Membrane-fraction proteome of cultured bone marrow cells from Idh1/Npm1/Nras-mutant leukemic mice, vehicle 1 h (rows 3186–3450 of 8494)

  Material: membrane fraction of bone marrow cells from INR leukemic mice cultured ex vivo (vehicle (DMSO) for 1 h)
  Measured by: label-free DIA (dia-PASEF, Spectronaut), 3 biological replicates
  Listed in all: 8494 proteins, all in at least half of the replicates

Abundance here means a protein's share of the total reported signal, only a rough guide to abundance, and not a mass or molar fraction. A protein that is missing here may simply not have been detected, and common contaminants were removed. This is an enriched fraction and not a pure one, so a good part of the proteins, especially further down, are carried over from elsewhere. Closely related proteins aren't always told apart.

Maleylacetoacetate isomerase (Gstz1) [Q9WVL0]: 38 ppm, annotated in: cytoplasm; Nicotinamide/nicotinic acid mononucleotide adenylyltransferase 3 (Nmnat3) [Q99JR6]: 38 ppm, annotated in: mitochondrion; Solute carrier family 12 member 4 (Slc12a4) [Q9JIS8]: 38 ppm, annotated in: cell membrane; Putative adenosylhomocysteinase 3 (Ahcyl2) [Q68FL4]: 38 ppm, annotated in: cytoplasm and microsome; Sorting nexin-6 (Snx6) [Q6P8X1]: 38 ppm, annotated in: early endosome membrane and cytoplasmic vesicle; Large neutral amino acids transporter small subunit 4 (Slc43a2) [Q8CGA3]: 38 ppm, annotated in: cell membrane and basolateral cell membrane; YLP motif-containing protein 1 (Ylpm1) [Q9R0I7]: 38 ppm, annotated in: nucleus; Mitochondrial coenzyme A diphosphatase NUDT8 (Nudt8) [Q9CR24]: 38 ppm, annotated in: mitochondrion; Myotubularin-related protein 9 (Mtmr9) [Q9Z2D0]: 37 ppm, annotated in: cytoplasm and cell projection; PH domain leucine-rich repeat-containing protein phosphatase 2 (Phlpp2) [Q8BXA7]: 37 ppm, annotated in: cytoplasm and membrane; Tyrosine-protein phosphatase non-receptor type 2 (Ptpn2) [Q06180]: 37 ppm, annotated in: endoplasmic reticulum and nucleus; Protein arginine N-methyltransferase 6 (Prmt6) [Q6NZB1]: 37 ppm, annotated in: nucleus; C-C chemokine receptor type 2 (Ccr2) [P51683]: 37 ppm, annotated in: cell membrane; Protein bicaudal D homolog 2 (Bicd2) [Q921C5]: 37 ppm, annotated in: Golgi and cytoplasm; WASH complex subunit 1 (Washc1) [Q8VDD8]: 37 ppm, annotated in: early endosome membrane and recycling endosome membrane; Lysine-specific demethylase 3A (Kdm3a) [Q6PCM1]: 37 ppm, annotated in: cytoplasm and nucleus; Upstream stimulatory factor 1 (Usf1) [Q61069]: 37 ppm, annotated in: nucleus; DNA-directed RNA polymerases I, II, and III subunit RPABC1 (Polr2e) [Q80UW8]: 37 ppm, annotated in: nucleus and nucleolus; Glycerol-3-phosphate phosphatase (Pgp) [Q8CHP8]: 37 ppm; RNA polymerase II subunit A C-terminal domain phosphatase SSU72 (Ssu72) [Q9CY97]: 37 ppm, annotated in: nucleus and cytoplasm.
Zinc finger protein 593 (Znf593) [Q9DB42]: 37 ppm, annotated in: nucleus and nucleolus; Exosome complex component RRP46 (Exosc5) [Q9CRA8]: 37 ppm, annotated in: nucleus and nucleolus; Dynactin subunit 4 (Dctn4) [Q8CBY8]: 37 ppm, annotated in: cytoplasm and cytoskeleton; Polycomb protein EED (Eed) [Q921E6]: 37 ppm, annotated in: nucleus and chromosome; Protein MEMO1 (Memo1) [Q91VH6]: 37 ppm; Sodium/hydrogen exchanger 1 (Slc9a1) [Q61165]: 37 ppm, annotated in: cell membrane and basolateral cell membrane; Tyrosine-protein phosphatase non-receptor type 11 (Ptpn11) [P35235]: 37 ppm, annotated in: cytoplasm; DNA ligase 3 (Lig3) [P97386]: 37 ppm, annotated in: nucleus; Developmentally-regulated GTP-binding protein 2 (Drg2) [Q9QXB9]: 37 ppm, annotated in: nucleus and cytoplasm; FAD-dependent oxidoreductase domain-containing protein 1 (Foxred1) [Q3TQB2]: 37 ppm, annotated in: mitochondrion; Phosphoinositide 3-kinase adapter protein 1 (Pik3ap1) [Q9EQ32]: 37 ppm, annotated in: cytoplasm and cell membrane; COP9 signalosome complex subunit 1 (Gps1) [Q99LD4]: 37 ppm, annotated in: cytoplasm and nucleus; Translin (Tsn) [Q62348]: 37 ppm, annotated in: cytoplasm and nucleus; Caspase recruitment domain-containing protein 19 (Card19) [Q9D1I2]: 37 ppm, annotated in: endoplasmic reticulum and mitochondrion; Cholesin (Chlsn) [Q9CXL3]: 37 ppm, annotated in: secreted; Lymphocyte-specific helicase (Hells) [Q60848]: 37 ppm, annotated in: nucleus; Etoposide-induced protein 2.4 (Ei24) [Q61070]: 37 ppm, annotated in: nucleus and cytoplasm; Ras-related GTP-binding protein A (Rraga) [Q80X95]: 37 ppm, annotated in: cytoplasm and nucleus; E3 ubiquitin-protein ligase RMND5A (Rmnd5a) [Q80YQ8]: 37 ppm, annotated in: nucleus and nucleoplasm; Vesicle-associated membrane protein 5 (Vamp5) [Q9Z2P8]: 37 ppm, annotated in: cell membrane and endomembrane system.
Integrator complex subunit 9 (Ints9) [Q8K114]: 37 ppm, annotated in: nucleus and cytoplasm; Cullin-3 (Cul3) [Q9JLV5]: 37 ppm, annotated in: nucleus and Golgi; ATP-dependent 6-phosphofructokinase, liver type (Pfkl) [P12382]: 37 ppm, annotated in: cytoplasm; Integrin beta-2-like protein (Itgb2l) [Q3UV74]: 37 ppm, annotated in: cell membrane; Trafficking protein particle complex subunit 5 (Trappc5) [Q9CQA1]: 37 ppm, annotated in: Golgi and endoplasmic reticulum; Exosome complex exonuclease RRP42 (Exosc7) [Q9D0M0]: 37 ppm, annotated in: nucleus and nucleolus; CD209 antigen-like protein D (Cd209d) [Q91ZW8]: 37 ppm, annotated in: membrane; Kinesin-like protein KIF2A (Kif2a) [P28740]: 37 ppm, annotated in: cytoplasm and cytoskeleton; Cell cycle progression protein 1 (Ccpg1) [Q640L3]: 37 ppm, annotated in: cytoplasmic granule membrane; Protein S100-A13 (S100a13) [P97352]: 37 ppm, annotated in: cytoplasm and secreted; Endonuclease G, mitochondrial (Endog) [O08600]: 37 ppm, annotated in: mitochondrion; Superkiller complex protein 8 (Skic8) [Q9ERF3]: 37 ppm, annotated in: nucleus and cytoplasm; Hormone-sensitive lipase (Lipe) [P54310]: 37 ppm, annotated in: cell membrane and membrane; COMM domain-containing protein 3 (Commd3) [Q63829]: 37 ppm, annotated in: cytoplasm and nucleus; BRCA2 and CDKN1A-interacting protein (Bccip) [Q9CWI3]: 37 ppm, annotated in: nucleus and cytoplasm; Nuclear envelope pore membrane protein POM 121 (Pom121) [Q8K3Z9]: 37 ppm, annotated in: nucleus and nuclear pore complex; Set1/Ash2 histone methyltransferase complex subunit ASH2 (Ash2l) [Q91X20]: 37 ppm, annotated in: nucleus; E3 ubiquitin-protein ligase UHRF1 (Uhrf1) [Q8VDF2]: 36 ppm, annotated in: nucleus; Branched-chain alpha-ketoacid dehydrogenase kinase (Bckdk) [O55028]: 36 ppm, annotated in: mitochondrion; Cullin-5 (Cul5) [Q9D5V5]: 36 ppm, annotated in: nucleus.
Coiled-coil domain-containing protein 167 (Ccdc167) [Q9D162]: 36 ppm, annotated in: membrane; Exosome complex component RRP40 (Exosc3) [Q7TQK4]: 36 ppm, annotated in: cytoplasm and nucleus; Low affinity immunoglobulin gamma Fc region receptor III-A (Fcgr4) [A0A0B4J1G0]: 36 ppm, annotated in: cell membrane; UBX domain-containing protein 1 (Ubxn1) [Q922Y1]: 36 ppm, annotated in: cytoplasm; Shootin-1 (Shtn1) [Q8K2Q9]: 36 ppm, annotated in: perikaryon and cell projection; UDP-glucuronic acid decarboxylase 1 (Uxs1) [Q91XL3]: 36 ppm, annotated in: Golgi; Telomeric repeat-binding factor 1 (Terf1) [P70371]: 36 ppm, annotated in: nucleus and chromosome; Ribosome biogenesis protein BOP1 (Bop1) [P97452]: 36 ppm, annotated in: nucleus and nucleolus; Endoribonuclease LACTB2 (Lactb2) [Q99KR3]: 36 ppm, annotated in: mitochondrion; Serine/threonine-protein phosphatase 4 catalytic subunit (Ppp4c) [P97470]: 36 ppm, annotated in: cytoplasm and nucleus; Glutamine amidotransferase-like class 1 domain-containing protein 1 (Gatd1) [Q8BFQ8]: 36 ppm, annotated in: secreted and early endosome; Endoribonuclease ZC3H12A (Zc3h12a) [Q5D1E7]: 36 ppm, annotated in: nucleus and cytoplasm; Lysozyme C-1 (Lyz1) [P17897]: 36 ppm, annotated in: secreted; H(+)/Cl(-) exchange transporter 5 (Clcn5) [Q9WVD4]: 36 ppm, annotated in: Golgi and endosome membrane; Golgin subfamily A member 4 (Golga4) [Q91VW5]: 36 ppm, annotated in: cytoplasm and Golgi; Bromodomain adjacent to zinc finger domain protein 2A (Baz2a) [Q91YE5]: 36 ppm, annotated in: nucleus and nucleolus; Glutathione S-transferase 3, mitochondrial (Mgst3) [Q9CPU4]: 36 ppm, annotated in: mitochondrion; Dicarboxylate carrier UCP2 (Ucp2) [P70406]: 36 ppm, annotated in: mitochondrion; Telomerase RNA component interacting RNase (Trir) [Q9D735]: 36 ppm; Telomere-associated protein RIF1 (Rif1) [Q6PR54]: 36 ppm, annotated in: nucleus and chromosome.
Cysteine and histidine-rich domain-containing protein 1 (Chordc1) [Q9D1P4]: 36 ppm; Phospholipid-transporting ATPase ABCA3 (Abca3) [Q8R420]: 36 ppm, annotated in: endosome and multivesicular body membrane; AP-3 complex subunit mu-1 (Ap3m1) [Q9JKC8]: 36 ppm, annotated in: Golgi and cytoplasmic vesicle membrane; DNA polymerase delta subunit 2 (Pold2) [O35654]: 36 ppm, annotated in: nucleus; Dynein light chain roadblock-type 1 (Dynlrb1) [P62627]: 36 ppm, annotated in: cytoplasm and cytoskeleton; CD2-associated protein (Cd2ap) [Q9JLQ0]: 36 ppm, annotated in: cytoplasm and cytoskeleton; Protein HIDE1 (Hide1) [Q75VT8]: 36 ppm, annotated in: membrane; Ubiquitin carboxyl-terminal hydrolase 19 (Usp19) [Q3UJD6]: 36 ppm, annotated in: endoplasmic reticulum; Tyrosine-protein phosphatase non-receptor type 9 (Ptpn9) [O35239]: 36 ppm, annotated in: cytoplasm; Chromobox protein homolog 1 (Cbx1) [P83917]: 36 ppm, annotated in: nucleus; DNA dC->dU-editing enzyme APOBEC-3 (Apobec3) [Q99J72]: 36 ppm, annotated in: cytoplasm; Protein arginine N-methyltransferase 5 (Prmt5) [Q8CIG8]: 36 ppm, annotated in: cytoplasm and nucleus; Rapamycin-insensitive companion of mTOR (Rictor) [Q6QI06]: 36 ppm, annotated in: cell membrane and endoplasmic reticulum; DNA repair protein XRCC1 (Xrcc1) [Q60596]: 36 ppm, annotated in: nucleus and chromosome; 15-hydroxyprostaglandin dehydrogenase [NAD(+)] (Hpgd) [Q8VCC1]: 36 ppm, annotated in: cytoplasm; Phosphatidylinositol 4-phosphate 5-kinase type-1 gamma (Pip5k1c) [O70161]: 36 ppm, annotated in: cell membrane and endomembrane system; COP9 signalosome complex subunit 2 (Cops2) [P61202]: 36 ppm, annotated in: cytoplasm and nucleus; Gamma-secretase subunit APH-1A (Aph1a) [Q8BVF7]: 36 ppm, annotated in: endoplasmic reticulum and Golgi; Arrestin domain-containing protein 1 (Arrdc1) [Q99KN1]: 36 ppm, annotated in: cell membrane; Transcription factor Sp3 (Sp3) [O70494]: 36 ppm, annotated in: nucleus and pml body.
Exosome complex component 10 (Exosc10) [P56960]: 36 ppm, annotated in: cytoplasm and nucleus; Sorbitol dehydrogenase (Sord) [Q64442]: 36 ppm, annotated in: mitochondrion and cell projection; RNA-binding protein PNO1 (Pno1) [Q9CPS7]: 36 ppm, annotated in: nucleus and nucleolus; Pre-mRNA cleavage complex 2 protein Pcf11 (Pcf11) [G3X9Z4]: 36 ppm, annotated in: nucleus; Cystatin-F (Cst7) [O89098]: 36 ppm, annotated in: secreted; Fragile X messenger ribonucleoprotein 1 (Fmr1) [P35922]: 36 ppm, annotated in: cytoplasm and cytoplasmic ribonucleoprotein granule; Pre-mRNA-splicing factor CWC25 homolog (Cwc25) [Q9DBF7]: 36 ppm, annotated in: nucleus; Leucine-rich repeat and calponin homology domain-containing protein 4 (Lrch4) [Q921G6]: 36 ppm, annotated in: cell membrane; Solute carrier family 25 member 35 (Slc25a35) [Q5SWT3]: 36 ppm, annotated in: mitochondrion; Mitochondrial ornithine transporter 1 (Slc25a15) [Q9WVD5]: 36 ppm, annotated in: mitochondrion; cAMP-regulated phosphoprotein 19 (Arpp19) [P56212]: 36 ppm, annotated in: cytoplasm; ATP-dependent RNA helicase DHX58 (Dhx58) [Q99J87]: 36 ppm, annotated in: cytoplasm; Syntaxin-17 (Stx17) [Q9D0I4]: 36 ppm, annotated in: endoplasmic reticulum and smooth endoplasmic reticulum membrane; Bcl2-associated agonist of cell death (Bad) [Q61337]: 36 ppm, annotated in: mitochondrion and cytoplasm; General transcription factor IIF subunit 1 (Gtf2f1) [Q3THK3]: 36 ppm, annotated in: nucleus; Torsin-1A-interacting protein 2 (Tor1aip2) [Q8BYU6]: 36 ppm, annotated in: endoplasmic reticulum and nucleus; HCLS1-associated protein X-1 (Hax1) [O35387]: 36 ppm, annotated in: mitochondrion and endoplasmic reticulum; Thymocyte nuclear protein 1 (Thyn1) [Q91YJ3]: 36 ppm, annotated in: nucleus; F-box only protein 22 (Fbxo22) [Q78JE5]: 36 ppm, annotated in: cytoplasm and myofibril; Transmembrane protein 120A (Tmem120a) [Q8C1E7]: 36 ppm, annotated in: cell membrane and nucleus.
Transmembrane 6 superfamily member 1 (Tm6sf1) [P58749]: 36 ppm, annotated in: lysosome; Ubiquilin-2 (Ubqln2) [Q9QZM0]: 36 ppm, annotated in: cytoplasm and nucleus; SR-related and CTD-associated factor 8 (Scaf8) [Q6DID3]: 35 ppm, annotated in: nucleus; RNA-binding protein 38 (Rbm38) [Q62176]: 35 ppm, annotated in: cytoplasm and cytosol; Deaminated glutathione amidase (Nit1) [Q8VDK1]: 35 ppm, annotated in: mitochondrion and cytoplasm; Large ribosomal subunit protein uL2m (Mrpl2) [Q9D773]: 35 ppm, annotated in: mitochondrion; Cullin-1 (Cul1) [Q9WTX6]: 35 ppm; LETM1 domain-containing protein 1 (Letmd1) [Q924L1]: 35 ppm, annotated in: mitochondrion and nucleus; Tumor suppressor candidate gene 1 protein homolog (Tusc1) [Q673H1]: 35 ppm; Nuclear inhibitor of protein phosphatase 1 (Ppp1r8) [Q8R3G1]: 35 ppm, annotated in: nucleus; Disintegrin and metalloproteinase domain-containing protein 9 (Adam9) [Q61072]: 35 ppm, annotated in: cell membrane; RNA-binding protein 28 (Rbm28) [Q8CGC6]: 35 ppm, annotated in: nucleus and nucleolus; cGMP-dependent 3',5'-cyclic phosphodiesterase (Pde2a) [Q922S4]: 35 ppm, annotated in: cytoplasm and mitochondrion; Insulin-like growth factor 1 receptor (Igf1r) [Q60751]: 35 ppm, annotated in: cell membrane; Glycosaminoglycan xylosylkinase (Fam20b) [Q8VCS3]: 35 ppm, annotated in: Golgi; Inositol-3-phosphate synthase 1 (Isyna1) [Q9JHU9]: 35 ppm, annotated in: cytoplasm; Beta-enolase (Eno3) [P21550]: 35 ppm, annotated in: cytoplasm; N-alpha-acetyltransferase 10 (Naa10) [Q9QY36]: 35 ppm, annotated in: cytoplasm and nucleus; Syntaxin-binding protein 5 (Stxbp5) [Q8K400]: 35 ppm, annotated in: cytoplasm and cell membrane; GTP-binding protein 1 (Gtpbp1) [O08582]: 35 ppm, annotated in: cytoplasm.
Phospholipid-transporting ATPase IH (Atp11a) [P98197]: 35 ppm, annotated in: cell membrane and early endosome; Zinc finger CCCH domain-containing protein 14 (Zc3h14) [Q8BJ05]: 35 ppm, annotated in: nucleus; Acyloxyacyl hydrolase (Aoah) [O35298]: 35 ppm, annotated in: secreted and cytoplasmic vesicle; Histone deacetylase complex subunit SAP130 (Sap130) [Q8BIH0]: 35 ppm, annotated in: nucleus; Wings apart-like protein homolog (Wapl) [Q65Z40]: 35 ppm, annotated in: nucleus and chromosome; Protein GPR107 (Gpr107) [Q8BUV8]: 35 ppm, annotated in: cell membrane and Golgi; Neural cell adhesion molecule L1 (L1cam) [P11627]: 35 ppm, annotated in: cell membrane and cell projection; Tumor necrosis factor alpha-induced protein 2 (Tnfaip2) [Q61333]: 35 ppm; BLOC-2 complex member HPS3 (Hps3) [Q91VB4]: 35 ppm, annotated in: cytoplasm and cytosol; Linker for activation of T-cells family member 2 (Lat2) [Q9JHL0]: 35 ppm, annotated in: cell membrane; Integrin-linked kinase-associated serine/threonine phosphatase 2C (Ilkap) [Q8R0F6]: 35 ppm, annotated in: cytoplasm; U3 small nucleolar RNA-associated protein 14 homolog A (Utp14a) [Q640M1]: 35 ppm, annotated in: nucleus and nucleolus; Dihydroxyacetone phosphate acyltransferase (Gnpat) [P98192]: 35 ppm, annotated in: peroxisome; Tyrosine-protein phosphatase non-receptor type 23 (Ptpn23) [Q6PB44]: 35 ppm, annotated in: nucleus and cytoplasm; Kinesin-like protein KIF14 (Kif14) [L0N7N1]: 35 ppm, annotated in: nucleus and cytoplasm; Arginine-hydroxylase NDUFAF5, mitochondrial (Ndufaf5) [A2APY7]: 35 ppm, annotated in: mitochondrion; Interleukin-1 receptor accessory protein (Il1rap) [Q61730]: 35 ppm, annotated in: cell membrane and secreted; Nitric oxide-associated protein 1 (Noa1) [Q9JJG9]: 35 ppm, annotated in: mitochondrion; Dynein light chain 2, cytoplasmic (Dynll2) [Q9D0M5]: 35 ppm, annotated in: cytoplasm and cytoskeleton; Charged multivesicular body protein 3 (Chmp3) [Q9CQ10]: 35 ppm, annotated in: cytoplasm and cytosol.
NAD-dependent protein deacylase sirtuin-5, mitochondrial (Sirt5) [Q8K2C6]: 35 ppm, annotated in: mitochondrion and cytoplasm; MORF4 family-associated protein 1 (Mrfap1) [Q9CQL7]: 35 ppm, annotated in: nucleus and cytoplasm; E3 ubiquitin-protein ligase RAD18 (Rad18) [Q9QXK2]: 35 ppm, annotated in: nucleus and cytoplasm; Cathepsin E (Ctse) [P70269]: 35 ppm, annotated in: endosome; G-patch domain and KOW motifs-containing protein (Gpkow) [Q56A08]: 35 ppm, annotated in: nucleus; Cotranscriptional regulator ARB2A (Arb2a) [Q3TNH5]: 35 ppm, annotated in: nucleus and cytoplasm; Interferon regulatory factor 5 (Irf5) [P56477]: 35 ppm, annotated in: cytoplasm and nucleus; Calcium/calmodulin-dependent protein kinase type 1D (Camk1d) [Q8BW96]: 35 ppm, annotated in: cytoplasm and nucleus; Transmembrane protein 222 (Tmem222) [Q8BVA2]: 35 ppm, annotated in: membrane and cell projection; AT-rich interactive domain-containing protein 4A (Arid4a) [F8VPQ2]: 35 ppm, annotated in: nucleus; Exosome complex component RRP4 (Exosc2) [Q8VBV3]: 35 ppm, annotated in: cytoplasm and nucleus; Pre-mRNA-splicing regulator WTAP (Wtap) [Q9ER69]: 35 ppm, annotated in: nucleus and nucleoplasm; Flavin-containing monooxygenase 5 (Fmo5) [P97872]: 35 ppm, annotated in: microsome membrane and endoplasmic reticulum; Bystin (Bysl) [O54825]: 35 ppm, annotated in: cytoplasm and nucleus; Poly(A) polymerase alpha (Papola) [Q61183]: 35 ppm, annotated in: nucleus; Large ribosomal subunit protein bL20m (Mrpl20) [Q9CQL4]: 35 ppm, annotated in: mitochondrion; SPRY domain-containing protein 7 (Spryd7) [Q3TFQ1]: 35 ppm; Iron-sulfur cluster transfer protein NUBPL (Nubpl) [Q9CWD8]: 35 ppm, annotated in: mitochondrion; Inactive rhomboid protein 2 (Rhbdf2) [Q80WQ6]: 35 ppm, annotated in: endoplasmic reticulum; Transmembrane protein 106B (Tmem106b) [Q80X71]: 35 ppm, annotated in: late endosome membrane and lysosome.
Solute carrier family 25 member 16 (Slc25a16) [Q8C0K5]: 35 ppm, annotated in: mitochondrion; Ribosomal protein S6 kinase alpha-5 (Rps6ka5) [Q8C050]: 35 ppm, annotated in: nucleus; N-alpha-acetyltransferase 25, NatB auxiliary subunit (Naa25) [Q8BWZ3]: 35 ppm, annotated in: cytoplasm; Alpha-mannosidase 2x (Man2a2) [Q8BRK9]: 35 ppm, annotated in: Golgi; ADP-sugar pyrophosphatase (Nudt5) [Q9JKX6]: 35 ppm, annotated in: nucleus; Serine hydroxymethyltransferase, cytosolic (Shmt1) [P50431]: 35 ppm, annotated in: cytoplasm; Cytochrome c oxidase assembly protein COX16 homolog, mitochondrial (Cox16) [Q9CR63]: 35 ppm, annotated in: mitochondrion; RNA polymerase II-associated protein 1 (Rpap1) [Q80TE0]: 35 ppm, annotated in: nucleus; Myotubularin (Mtm1) [Q9Z2C5]: 35 ppm, annotated in: cytoplasm and cell membrane; Transformation/transcription domain-associated protein (Trrap) [Q80YV3]: 35 ppm, annotated in: nucleus; WASH complex subunit 4 (Washc4) [Q3UMB9]: 35 ppm, annotated in: early endosome; Small subunit processome component 20 homolog (Utp20) [Q5XG71]: 35 ppm, annotated in: nucleus and nucleolus; Thymidine kinase 2, mitochondrial (Tk2) [Q9R088]: 35 ppm, annotated in: mitochondrion; Ribosome biogenesis protein SLX9 homolog (Slx9) [P58468]: 35 ppm, annotated in: nucleus and nucleolus; Engulfment and cell motility protein 2 (Elmo2) [Q8BHL5]: 34 ppm, annotated in: cytoplasm and cytosol; NADH dehydrogenase [ubiquinone] 1 alpha subcomplex subunit 3 (Ndufa3) [Q9CQ91]: 34 ppm, annotated in: mitochondrion; Dolichyldiphosphatase 1 (Dolpp1) [Q9JMF7]: 34 ppm, annotated in: endoplasmic reticulum; Cleavage and polyadenylation specificity factor subunit 4 (Cpsf4) [Q8BQZ5]: 34 ppm, annotated in: nucleus; Guanine nucleotide-binding protein subunit alpha-11 (Gna11) [P21278]: 34 ppm, annotated in: cell membrane and cytoplasm; Catenin delta-1 (Ctnnd1) [P30999]: 34 ppm, annotated in: cell junction and adherens junction.
Homer protein homolog 3 (Homer3) [Q99JP6]: 34 ppm, annotated in: cytoplasm and postsynaptic density; Triggering receptor expressed on myeloid cells 3 (Trem3) [Q9JKE1]: 34 ppm, annotated in: cell membrane; Serine/threonine-protein kinase 11-interacting protein (Stk11ip) [Q3TAA7]: 34 ppm, annotated in: cytoplasm; Protein tweety homolog 3 (Ttyh3) [Q6P5F7]: 34 ppm, annotated in: cell membrane; E3 ubiquitin-protein ligase Itchy (Itch) [Q8C863]: 34 ppm, annotated in: cell membrane and cytoplasm; Serine/threonine-protein kinase Nek7 (Nek7) [Q9ES74]: 34 ppm, annotated in: nucleus and cytoplasm; Trafficking protein particle complex subunit 1 (Trappc1) [Q5NCF2]: 34 ppm, annotated in: Golgi and endoplasmic reticulum; Acireductone dioxygenase (Adi1) [Q99JT9]: 34 ppm, annotated in: cytoplasm and nucleus; Calpain-5 (Capn5) [O08688]: 34 ppm; Mediator of RNA polymerase II transcription subunit 17 (Med17) [Q8VCD5]: 34 ppm, annotated in: nucleus; Transmembrane protein 9B (Tmem9b) [Q9JJR8]: 34 ppm, annotated in: lysosome and early endosome membrane; Friend leukemia integration 1 transcription factor (Fli1) [P26323]: 34 ppm, annotated in: nucleus; A-kinase anchor protein 1, mitochondrial (Akap1) [O08715]: 34 ppm, annotated in: mitochondrion and endoplasmic reticulum; Transcription elongation factor SPT6 (Supt6h) [Q62383]: 34 ppm, annotated in: nucleus; Phosphoinositide 3-kinase regulatory subunit 4 (Pik3r4) [Q8VD65]: 34 ppm, annotated in: late endosome and cytoplasmic vesicle; Serum amyloid A-3 protein (Saa3) [P04918]: 34 ppm, annotated in: secreted; DNA primase small subunit (Prim1) [P20664]: 34 ppm; Regulator of G-protein signaling 14 (Rgs14) [P97492]: 34 ppm, annotated in: nucleus and pml body; Protein LSM12 (Lsm12) [Q9D0R8]: 34 ppm, annotated in: cytoplasm; Small ribosomal subunit protein uS14m (Mrps14) [Q9CR88]: 34 ppm, annotated in: mitochondrion.
Glycogenin-1 (Gyg1) [Q9R062]: 34 ppm, annotated in: cytoplasm and nucleus; Runt-related transcription factor 2 (Runx2) [Q08775]: 34 ppm, annotated in: nucleus and cytoplasm; Sodium-coupled neutral amino acid transporter 7 (Slc38a7) [Q8BWH0]: 34 ppm, annotated in: lysosome and cell projection; Ubiquitin carboxyl-terminal hydrolase 36 (Usp36) [B1AQJ2]: 34 ppm, annotated in: nucleus and nucleolus; Methionine--tRNA ligase, mitochondrial (Mars2) [Q499X9]: 34 ppm, annotated in: mitochondrion; CCAAT/enhancer-binding protein alpha (Cebpa) [P53566]: 34 ppm, annotated in: nucleus and nucleolus; Ubiquilin-1 (Ubqln1) [Q8R317]: 34 ppm, annotated in: nucleus and cytoplasm; Glycogen phosphorylase, brain form (Pygb) [Q8CI94]: 34 ppm; Cyclic AMP-dependent transcription factor ATF-6 beta (Atf6b) [O35451]: 34 ppm, annotated in: endoplasmic reticulum and nucleus; Leucine-rich melanocyte differentiation-associated protein (Lrmda) [Q9D9B4]: 34 ppm; DNA-directed RNA polymerase II subunit RPB3 (Polr2c) [P97760]: 34 ppm, annotated in: nucleus; DCN1-like protein 1 (Dcun1d1) [Q9QZ73]: 34 ppm, annotated in: nucleus and cytoplasm; Vacuolar protein sorting-associated protein 16 homolog (Vps16) [Q920Q4]: 34 ppm, annotated in: late endosome membrane and lysosome; Solute carrier family 35 member B1 (Slc35b1) [P97858]: 34 ppm, annotated in: endoplasmic reticulum; FH1/FH2 domain-containing protein 1 (Fhod1) [Q6P9Q4]: 34 ppm, annotated in: cytoplasm and cytosol; Signal recognition particle 14 kDa protein (Srp14) [P16254]: 34 ppm, annotated in: cytoplasm; Calcium-transporting ATPase type 2C member 1 (Atp2c1) [Q80XR2]: 34 ppm, annotated in: Golgi; Methionine-R-sulfoxide reductase B2, mitochondrial (Msrb2) [Q78J03]: 34 ppm, annotated in: mitochondrion; Flotillin-1 (Flot1) [O08917]: 34 ppm, annotated in: cell membrane and endosome; WD repeat-containing protein 3 (Wdr3) [Q8BHB4]: 34 ppm, annotated in: nucleus and nucleolus.
Epidermal growth factor receptor substrate 15 (Eps15) [P42567]: 34 ppm, annotated in: cytoplasm and cell membrane; Serine/threonine-protein kinase TAO3 (Taok3) [Q8BYC6]: 34 ppm, annotated in: cytoplasm and cell membrane; Regulator of G-protein signaling 18 (Rgs18) [Q99PG4]: 34 ppm, annotated in: cytoplasm; MSL complex subunit 3 (Msl3) [Q9WVG9]: 34 ppm, annotated in: nucleus; Periodic tryptophan protein 1 homolog (Pwp1) [Q99LL5]: 34 ppm, annotated in: nucleus and nucleolus; Matrix metalloproteinase-9 (Mmp9) [P41245]: 34 ppm, annotated in: secreted and extracellular space; Exportin-T (Xpot) [Q9CRT8]: 34 ppm, annotated in: nucleus and cytoplasm; 5'-nucleotidase domain-containing protein 3 (Nt5dc3) [Q3UHB1]: 34 ppm; Synergin gamma (Synrg) [Q5SV85]: 34 ppm, annotated in: cytoplasm and cytosol; Heat shock protein 105 kDa (Hsph1) [Q61699]: 34 ppm, annotated in: cytoplasm and nucleus; BRISC and BRCA1-A complex member 2 (Babam2) [Q8K3W0]: 34 ppm, annotated in: cytoplasm and nucleus; F-box/LRR-repeat protein 20 (Fbxl20) [Q9CZV8]: 34 ppm, annotated in: cytoplasm; CYFIP-related Rac1 interactor A (Cyria) [Q8BHZ0]: 34 ppm, annotated in: membrane; Transforming growth factor beta activator LRRC33 (Nrros) [Q8BMT4]: 34 ppm, annotated in: cell membrane and endoplasmic reticulum; Pre-mRNA-splicing factor ISY1 homolog (Isy1) [Q69ZQ2]: 33 ppm, annotated in: nucleus; GRAM domain-containing protein 4 (Gramd4) [Q8CB44]: 33 ppm, annotated in: mitochondrion and endoplasmic reticulum; Glutathione S-transferase LANCL1 (Lancl1) [O89112]: 33 ppm, annotated in: cytoplasm and cell membrane; T-cell immunomodulatory protein (Itfg1) [Q99KW9]: 33 ppm, annotated in: secreted and membrane; Coiled-coil-helix-coiled-coil-helix domain-containing protein 5 (Chchd5) [Q9CQP3]: 33 ppm, annotated in: mitochondrion; Ribosomal RNA processing protein 1 homolog B (Rrp1b) [Q91YK2]: 33 ppm, annotated in: nucleus and nucleolus.
Mitochondrial import inner membrane translocase subunit Tim21 (Timm21) [Q8CCM6]: 33 ppm, annotated in: mitochondrion; Apoptosis-stimulating of p53 protein 1 (Ppp1r13b) [Q62415]: 33 ppm, annotated in: cytoplasm and nucleus; Deoxynucleotidyltransferase terminal-interacting protein 2 (Dnttip2) [Q8R2M2]: 33 ppm, annotated in: nucleus and nucleolus; Bromodomain-containing protein 2 (Brd2) [Q7JJ13]: 33 ppm, annotated in: nucleus and chromosome; Metalloreductase STEAP3 (Steap3) [Q8CI59]: 33 ppm, annotated in: endosome membrane.